SP5 – Transcription factor Sp5 in Homo sapiens

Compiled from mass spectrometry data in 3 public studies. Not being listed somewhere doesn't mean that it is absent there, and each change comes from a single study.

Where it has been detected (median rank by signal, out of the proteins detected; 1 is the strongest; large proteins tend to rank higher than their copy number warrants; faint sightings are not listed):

• SW480 cells | no. 5800 of 8500 (1 study)

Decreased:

• human HepG2 hepatoma cells; acetaminophen vs DMSO vehicle: 2.5× (n=3)

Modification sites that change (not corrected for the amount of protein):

• S65 phosphorylation (Q6BEB4): human DLD-1 cells; 10% serum (10 min) vs untreated: 18× higher (n=4)